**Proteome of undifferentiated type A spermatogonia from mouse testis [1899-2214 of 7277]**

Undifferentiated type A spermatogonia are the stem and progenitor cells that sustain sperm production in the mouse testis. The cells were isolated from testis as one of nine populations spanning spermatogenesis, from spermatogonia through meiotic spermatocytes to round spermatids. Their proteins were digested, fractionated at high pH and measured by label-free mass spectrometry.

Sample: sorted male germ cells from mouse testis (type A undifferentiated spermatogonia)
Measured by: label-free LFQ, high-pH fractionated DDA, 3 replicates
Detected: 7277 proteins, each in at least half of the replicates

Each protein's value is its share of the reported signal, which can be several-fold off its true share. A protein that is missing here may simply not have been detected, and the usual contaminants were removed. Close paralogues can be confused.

gene	protein	abundance (ppm)
Gna13	Guanine nucleotide-binding protein subunit alpha-13	78
Tasor2	Protein TASOR 2	78
Rnaseh2a	Ribonuclease H2 subunit A	77
Chtf18	Chromosome transmission fidelity protein 18 homolog	77
Ythdf1	YTH domain-containing family protein 1	77
Ddx41	Probable ATP-dependent RNA helicase DDX41	77
Thoc1	THO complex subunit 1	77
Irf2bpl	Probable E3 ubiquitin-protein ligase IRF2BPL	77
Dnajb11	DnaJ homolog subfamily B member 11	77
Rbm19	Probable RNA-binding protein 19	77
Pip4k2c	Phosphatidylinositol 5-phosphate 4-kinase type-2 gamma	77
Mapk14	Mitogen-activated protein kinase 14	77
Aspscr1	Tether containing UBX domain for GLUT4	77
Rai14	Ankycorbin	77
Gdi1	Rab GDP dissociation inhibitor alpha	77
Mical1	[F-actin]-monooxygenase MICAL1	77
Scpep1	Retinoid-inducible serine carboxypeptidase	77
Myof	Myoferlin	77
Arrb2	Beta-arrestin-2	76
Ccdc47	PAT complex subunit CCDC47	76
Yme1l1	ATP-dependent zinc metalloprotease YME1L1	76
Ncaph	Condensin complex subunit 2	76
Ostf1	Osteoclast-stimulating factor 1	76
Smarce1	SWI/SNF-related matrix-associated actin-dependent regulator of chromatin subfamily E member 1	76
Timm10	Mitochondrial import inner membrane translocase subunit Tim10	76
Ythdc1	YTH domain-containing protein 1	76
Actr1b	Beta-centractin	76
Imp4	U3 small nucleolar ribonucleoprotein protein IMP4	76
Ctnnbl1	Beta-catenin-like protein 1	76
Pfkp	ATP-dependent 6-phosphofructokinase, platelet type	76
Prdx3	Thioredoxin-dependent peroxide reductase, mitochondrial	76
Anapc5	Anaphase-promoting complex subunit 5	76
Hagh	Hydroxyacylglutathione hydrolase, mitochondrial	76
Atp6v1d	V-type proton ATPase subunit D	75
Srsf10	Serine/arginine-rich splicing factor 10	75
Med1	Mediator of RNA polymerase II transcription subunit 1	75
Tial1	Nucleolysin TIAR	75
Slc25a10	Mitochondrial dicarboxylate carrier	75
Taf6	Transcription initiation factor TFIID subunit 6	75
Gabpa	GA-binding protein alpha chain	75
Mpi	Mannose-6-phosphate isomerase	75
Rrp8	Ribosomal RNA-processing protein 8	75
Map2k1	Dual specificity mitogen-activated protein kinase kinase 1	75
Hgs	Hepatocyte growth factor-regulated tyrosine kinase substrate	75
Grb2	Growth factor receptor-bound protein 2	75
Ubqln4	Ubiquilin-4	75
Gclm	Glutamate--cysteine ligase regulatory subunit	75
Tbrg4	FAST kinase domain-containing protein 4	75
Ep400	E1A-binding protein p400	74
Sephs1	Selenide, water dikinase 1	74
Ptcd3	Small ribosomal subunit protein mS39	74
Fam50a	Protein FAM50A	74
Ell	RNA polymerase II elongation factor ELL	74
Ado	2-aminoethanethiol dioxygenase	74
Ptpn1	Tyrosine-protein phosphatase non-receptor type 1	74
Dus2	tRNA-dihydrouridine(20) synthase [NAD(P)+]-like	74
Aprt	Adenine phosphoribosyltransferase	74
Ppp4c	Serine/threonine-protein phosphatase 4 catalytic subunit	74
Fam169a	Soluble lamin-associated protein of 75 kDa	74
Asns	Asparagine synthetase [glutamine-hydrolyzing]	74
Pgrmc2	Membrane-associated progesterone receptor component 2	74
Ndufa7	NADH dehydrogenase [ubiquinone] 1 alpha subcomplex subunit 7	74
Ptges2	Prostaglandin E synthase 2	74
Srbd1	S1 RNA-binding domain-containing protein 1	73
Tsfm	Elongation factor Ts, mitochondrial	73
Dcaf7	DDB1- and CUL4-associated factor 7	73
Gtf2b	Transcription initiation factor IIB	73
Pycr3	Pyrroline-5-carboxylate reductase 3	73
Ddx24	ATP-dependent RNA helicase DDX24	73
Trmt2a	tRNA (uracil-5-)-methyltransferase homolog A	73
Smarcd1	SWI/SNF-related matrix-associated actin-dependent regulator of chromatin subfamily D member 1	73
Pbk	Lymphokine-activated killer T-cell-originated protein kinase	73
Gigyf2	GRB10-interacting GYF protein 2	73
Abhd10	Palmitoyl-protein thioesterase ABHD10, mitochondrial	73
Zfp62	Zinc finger protein 62	73
Cstb	Cystatin-B	73
Acbd3	Golgi resident protein GCP60	73
Mtx1	Metaxin-1	73
Ddx56	Probable ATP-dependent RNA helicase DDX56	73
Ctsz	Cathepsin Z	73
Pcyt1a	Choline-phosphate cytidylyltransferase A	73
Ppp1r10	Serine/threonine-protein phosphatase 1 regulatory subunit 10	73
Cyfip1	Cytoplasmic FMR1-interacting protein 1	73
Ppp1cc	Serine/threonine-protein phosphatase PP1-gamma catalytic subunit	73
Ppic	Peptidyl-prolyl cis-trans isomerase C	73
Abi1	Abl interactor 1	73
Spice1	Spindle and centriole-associated protein 1	73
Smndc1	Survival of motor neuron-related-splicing factor 30	73
Kif23	Kinesin-like protein KIF23	73
Kif22	Kinesin-like protein KIF22	73
Sec16a	Protein transport protein Sec16A	72
Mbd3	Methyl-CpG-binding domain protein 3	72
Ercc3	General transcription and DNA repair factor IIH helicase/translocase subunit XPB	72
Blvrb	Flavin reductase (NADPH)	72
Pex14	Peroxisomal membrane protein PEX14	72
Map3k4	Mitogen-activated protein kinase kinase kinase 4	72
Spats2	Spermatogenesis-associated serine-rich protein 2	72
Prpsap1	Phosphoribosyl pyrophosphate synthase-associated protein 1	72
Cyb5a	Cytochrome b5	72
Adrm1	Proteasomal ubiquitin receptor ADRM1	72
Ubxn8	UBX domain-containing protein 8	72
Rpf2	Ribosome production factor 2 homolog	72
Anxa4	Annexin A4	72
Cul7	Cullin-7	72
Ndc1	Nucleoporin NDC1	72
Atp5mk	ATP synthase F(0) complex subunit k, mitochondrial	72
Gltp	Glycolipid transfer protein	72
Med4	Mediator of RNA polymerase II transcription subunit 4	72
Rpl22l1	Ribosomal protein eL22-like 1	72
Ppig	Peptidyl-prolyl cis-trans isomerase G	72
Ndufa6	NADH dehydrogenase [ubiquinone] 1 alpha subcomplex subunit 6	71
Fxr2	RNA-binding protein FXR2	71
Eny2	Transcription and mRNA export factor ENY2	71
Cetn2	Centrin-2	71
Colgalt1	Procollagen galactosyltransferase 1	71
Add3	Gamma-adducin	71
Vps11	Vacuolar protein sorting-associated protein 11 homolog	71
Mtmr9	Myotubularin-related protein 9	71
Exoc3	Exocyst complex component 3	71
Aldh6a1	Methylmalonate-semialdehyde/malonate-semialdehyde dehydrogenase [acylating], mitochondrial	71
Arpc1a	Actin-related protein 2/3 complex subunit 1A	71
Rbbp5	Retinoblastoma-binding protein 5	71
Safb2	Scaffold attachment factor B2	71
Armc8	Armadillo repeat-containing protein 8	71
Ddx51	ATP-dependent RNA helicase DDX51	71
Plcg1	1-phosphatidylinositol 4,5-bisphosphate phosphodiesterase gamma-1	71
Elavl2	ELAV-like protein 2	71
Ncbp2	Nuclear cap-binding protein subunit 2	71
Tpd52	Tumor protein D52	71
Akap9	A-kinase anchor protein 9	71
Fam91a1	Protein FAM91A1	71
Parn	Poly(A)-specific ribonuclease PARN	71
Snx5	Sorting nexin-5	70
Hbs1l	HBS1-like protein	70
Hadh	Hydroxyacyl-coenzyme A dehydrogenase, mitochondrial	70
Pola1	DNA polymerase alpha catalytic subunit	70
Psmf1	Proteasome inhibitor PI31 subunit	70
Mapk9	Mitogen-activated protein kinase 9	70
Ncapd3	Condensin-2 complex subunit D3	70
Cfl2	Cofilin-2	70
Tm9sf3	Transmembrane 9 superfamily member 3	70
Vti1b	Vesicle transport through interaction with t-SNAREs homolog 1B	70
Nudt16l1	Tudor-interacting repair regulator protein	70
Nefm	Neurofilament medium polypeptide	70
Ddx47	Probable ATP-dependent RNA helicase DDX47	70
Smarcc2	SWI/SNF complex subunit SMARCC2	70
Nufip2	FMR1-interacting protein NUFIP2	70
Ttc21b	Tetratricopeptide repeat protein 21B	70
Prim1	DNA primase small subunit	70
Smarcb1	SWI/SNF-related matrix-associated actin-dependent regulator of chromatin subfamily B member 1	70
Surf4	Surfeit locus protein 4	69
Stxbp1	Syntaxin-binding protein 1	69
Pwp2	Periodic tryptophan protein 2 homolog	69
Gpd1l	Glycerol-3-phosphate dehydrogenase 1-like protein	69
Usp48	Ubiquitin carboxyl-terminal hydrolase 48	69
Dnaja3	DnaJ homolog subfamily A member 3, mitochondrial	69
Zcchc8	Zinc finger CCHC domain-containing protein 8	69
Akap13	A-kinase anchor protein 13	69
Fads2	Acyl-CoA 6-desaturase	69
Sec61a2	Protein transport protein Sec61 subunit alpha isoform 2	69
Hip1r	Huntingtin-interacting protein 1-related protein	69
Myo5a	Unconventional myosin-Va	69
Hibch	3-hydroxyisobutyryl-CoA hydrolase, mitochondrial	69
Pfkm	ATP-dependent 6-phosphofructokinase, muscle type	69
Ptk7	Inactive tyrosine-protein kinase 7	69
Dido1	Death-inducer obliterator 1	69
Ech1	Delta(3,5)-Delta(2,4)-dienoyl-CoA isomerase, mitochondrial	69
Dnph1	5-hydroxymethyl-dUMP N-hydrolase	68
Thoc5	THO complex subunit 5 homolog	68
Kdm5a	Lysine-specific demethylase 5A	68
Stat1	Signal transducer and activator of transcription 1	68
Dohh	Deoxyhypusine hydroxylase	68
Wdr74	WD repeat-containing protein 74	68
Arhgap5	Rho GTPase-activating protein 5	68
FAM120A	Constitutive coactivator of PPAR-gamma-like protein 1	68
Cep131	Centrosomal protein of 131 kDa	68
Polr2i	DNA-directed RNA polymerase II subunit RPB9	68
Ube3c	Ubiquitin-protein ligase E3C	67
Scyl1	N-terminal kinase-like protein	67
Mrps27	Small ribosomal subunit protein mS27	67
Kntc1	Kinetochore-associated protein 1	67
Tdrd7	Tudor domain-containing protein 7	67
Bin1	Myc box-dependent-interacting protein 1	67
Cpsf7	Cleavage and polyadenylation specificity factor subunit 7	67
Mark2	Serine/threonine-protein kinase MARK2	67
Ppme1	Protein phosphatase methylesterase 1	67
Arl3	ADP-ribosylation factor-like protein 3	67
Nucb2	Nucleobindin-2	67
Cdk7	Cyclin-dependent kinase 7	67
Wdr82	WD repeat-containing protein 82	67
Tarbp2	RISC-loading complex subunit TARBP2	67
Ctsa	Lysosomal protective protein	67
Mrpl15	Large ribosomal subunit protein uL15m	67
Prrc1	Protein PRRC1	66
Kif20b	Kinesin-like protein KIF20B	66
Ppp2r5c	Serine/threonine-protein phosphatase 2A 56 kDa regulatory subunit gamma isoform	66
Dvl2	Segment polarity protein dishevelled homolog DVL-2	66
Helz	Probable helicase with zinc finger domain	66
Dpy30	Protein dpy-30 homolog	66
Ass1	Argininosuccinate synthase	66
Bod1l	Biorientation of chromosomes in cell division protein 1-like 1	66
Sugp2	SURP and G-patch domain-containing protein 2	66
Plcb3	1-phosphatidylinositol 4,5-bisphosphate phosphodiesterase beta-3	66
Ehmt1	Histone-lysine N-methyltransferase EHMT1	66
Ergic1	Endoplasmic reticulum-Golgi intermediate compartment protein 1	66
Myl6b	Myosin light chain 6B	66
Rbm5	RNA-binding protein 5	66
Polr2l	DNA-directed RNA polymerases I, II, and III subunit RPABC5	66
Dock5	Dedicator of cytokinesis protein 5	66
Ppan	Suppressor of SWI4 1 homolog	66
Rock1	Rho-associated protein kinase 1	66
Lsg1	Large subunit GTPase 1 homolog	66
Polr1a	DNA-directed RNA polymerase I subunit RPA1	65
Stub1	E3 ubiquitin-protein ligase CHIP	65
Lsm7	U6 snRNA-associated Sm-like protein LSm7	65
Tubgcp3	Gamma-tubulin complex component 3	65
Rbm10	RNA-binding protein 10	65
Adi1	Acireductone dioxygenase	65
Wtap	Pre-mRNA-splicing regulator WTAP	65
P4ha1	Prolyl 4-hydroxylase subunit alpha-1	65
Ttf2	Transcription termination factor 2	65
Ppp1r2	Protein phosphatase inhibitor 2	65
Rnaseh2b	Ribonuclease H2 subunit B	65
Ppil4	Peptidyl-prolyl cis-trans isomerase-like 4	65
Tmx2	Thioredoxin-related transmembrane protein 2	65
Cox6a1	Cytochrome c oxidase subunit 6A1, mitochondrial	65
Cc2d1a	Coiled-coil and C2 domain-containing protein 1A	65
Sepsecs	O-phosphoseryl-tRNA(Sec) selenium transferase	65
Pdcd10	Programmed cell death protein 10	65
Lamtor5	Ragulator complex protein LAMTOR5	65
Ist1	IST1 homolog	65
Trim33	E3 ubiquitin-protein ligase TRIM33	65
Ufl1	E3 UFM1-protein ligase 1	65
Gorasp2	Golgi reassembly-stacking protein 2	64
Znf326	DBIRD complex subunit ZNF326	64
Ythdc2	3'-5' RNA helicase YTHDC2	64
Gar1	H/ACA ribonucleoprotein complex subunit 1	64
Wfs1	Wolframin	64
Tpx2	Targeting protein for Xklp2	64
Arhgdib	Rho GDP-dissociation inhibitor 2	64
Cox17	Cytochrome c oxidase copper chaperone	64
Kgd4	Alpha-ketoglutarate dehydrogenase component 4	64
Ensa	Alpha-endosulfine	64
Ppm1b	Protein phosphatase 1B	64
Pus10	tRNA pseudouridine synthase Pus10	64
Acsbg1	Long-chain-fatty-acid--CoA ligase ACSBG1	64
Smc6	Structural maintenance of chromosomes protein 6	64
Sccpdh	Saccharopine dehydrogenase-like oxidoreductase	64
Ggt7	Glutathione hydrolase 7	64
Sbds	Ribosome maturation protein SBDS	64
Dhrs7b	Dehydrogenase/reductase SDR family member 7B	64
Ubxn6	UBX domain-containing protein 6	64
Urod	Uroporphyrinogen decarboxylase	64
Fbll1	RNA 2'-O-methyltransferase FBLL1	64
Isy1	Pre-mRNA-splicing factor ISY1 homolog	64
Bub1b	Mitotic checkpoint serine/threonine-protein kinase BUB1 beta	63
Lypla1	Acyl-protein thioesterase 1	63
Pgm3	Phosphoacetylglucosamine mutase	63
Ptpn2	Tyrosine-protein phosphatase non-receptor type 2	63
Amdhd2	N-acetylglucosamine-6-phosphate deacetylase	63
Wdr48	WD repeat-containing protein 48	63
Amacr	Alpha-methylacyl-CoA racemase	63
Nol11	Nucleolar protein 11	63
Ap2s1	AP-2 complex subunit sigma	63
Pgam5	Serine/threonine-protein phosphatase PGAM5, mitochondrial	63
Pi4ka	Phosphatidylinositol 4-kinase alpha	63
Gosr2	Golgi SNAP receptor complex member 2	62
Dock6	Dedicator of cytokinesis protein 6	62
Prim2	DNA primase large subunit	62
Ddx31	ATP-dependent DNA helicase DDX31	62
Cacul1	CDK2-associated and cullin domain-containing protein 1	62
Elmo1	Engulfment and cell motility protein 1	62
Hibadh	3-hydroxyisobutyrate dehydrogenase, mitochondrial	62
Ttk	Dual specificity protein kinase TTK	62
Pcyox1	Prenylcysteine oxidase 1	62
Nfu1	NFU1 iron-sulfur cluster scaffold homolog, mitochondrial	62
Ndufa5	NADH dehydrogenase [ubiquinone] 1 alpha subcomplex subunit 5	62
Rbbp9	Serine hydrolase RBBP9	62
Lamp2	Lysosome-associated membrane glycoprotein 2	62
Heatr5b	HEAT repeat-containing protein 5B	62
Ahcyl1	S-adenosylhomocysteine hydrolase-like protein 1	62
Exosc4	Exosome complex component RRP41	62
Nt5dc1	5'-nucleotidase domain-containing protein 1	62
Cog4	Conserved oligomeric Golgi complex subunit 4	62
Sar1a	Small COPII coat GTPase SAR1A	62
Rabep2	Rab GTPase-binding effector protein 2	62
Shq1	Protein SHQ1 homolog	62
Utp14a	U3 small nucleolar RNA-associated protein 14 homolog A	62
Mettl9	Protein-L-histidine N-pros-methyltransferase	62
Hexim1	Protein HEXIM1	62
Hddc2	5'-deoxynucleotidase HDDC2	62
Itsn1	Intersectin-1	62
Myh14	Myosin-14	61
Anapc2	Anaphase-promoting complex subunit 2	61
Supv3l1	ATP-dependent RNA helicase SUPV3L1, mitochondrial	61
Tdrd9	ATP-dependent RNA helicase TDRD9	61
Washc5	WASH complex subunit 5	61
Imp3	U3 small nucleolar ribonucleoprotein protein IMP3	61
Ubr7	Putative E3 ubiquitin-protein ligase UBR7	61
Fbxw7	F-box/WD repeat-containing protein 7	61
Txnrd2	Thioredoxin reductase 2, mitochondrial	61
Ppp3ca	Protein phosphatase 3 catalytic subunit alpha	61
Mrps31	Small ribosomal subunit protein mS31	61
Nup43	Nucleoporin Nup43	61
Gpx4	Phospholipid hydroperoxide glutathione peroxidase GPX4	61
Rtn3	Reticulon-3	61
Fyco1	FYVE and coiled-coil domain-containing protein 1	61
Nup85	Nuclear pore complex protein Nup85	61
Baiap2	BAR/IMD domain-containing adapter protein 2	61
Wdr11	WD repeat-containing protein 11	61
Wdtc1	WD and tetratricopeptide repeats protein 1	61
Crot	Peroxisomal carnitine O-octanoyltransferase	61
Txn2	Thioredoxin, mitochondrial	61
Dnajc3	DnaJ homolog subfamily C member 3	61
Mrpl39	Large ribosomal subunit protein mL39	61
Ilkap	Integrin-linked kinase-associated serine/threonine phosphatase 2C	61